Chlamydomonas reinhardtii CHLRE_16g674515v5 (Uncharacterized protein)

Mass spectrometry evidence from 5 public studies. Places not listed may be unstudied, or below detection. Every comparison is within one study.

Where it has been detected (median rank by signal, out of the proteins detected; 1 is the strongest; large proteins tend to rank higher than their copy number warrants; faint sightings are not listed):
cultured cells  #3400 of 7100 (3 studies, 1400 to 4800)

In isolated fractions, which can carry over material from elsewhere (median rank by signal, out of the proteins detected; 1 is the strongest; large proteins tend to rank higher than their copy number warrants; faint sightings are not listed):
cilia  #69 of 1100 (1 study)
cultured cells, cilia  #240 of 820 (1 study)